**Bacteroides thetaiotaomicron BT_2676 OMP_b-brl domain-containing protein [Q8A4C7]**

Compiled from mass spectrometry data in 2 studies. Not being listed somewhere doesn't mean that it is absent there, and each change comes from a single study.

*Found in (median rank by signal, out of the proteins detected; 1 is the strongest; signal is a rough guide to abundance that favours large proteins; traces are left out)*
• cultured cells [rank 1100 of 2200 (1 study)]

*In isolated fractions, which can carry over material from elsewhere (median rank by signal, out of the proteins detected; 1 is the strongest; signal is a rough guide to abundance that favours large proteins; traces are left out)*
• cultured cells, outer membrane vesicles [rank 140 of 760 (1 study)]

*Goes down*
• glucose-6-phosphate dehydrogenase (BT1221) deletion vs wild type — outer membrane vesicles from cultures of Bacteroides thetaiotaomicron VPI-5482 — 17-fold (n=5)
• rokA (glucokinase) deletion vs wild type — whole cells of Bacteroides thetaiotaomicron VPI-5482 — 1.8-fold (n=5)
• rokA deletion in ppGpp0 background vs ppGpp0 alone — whole cells of Bacteroides thetaiotaomicron VPI-5482 — 3-fold (n=6)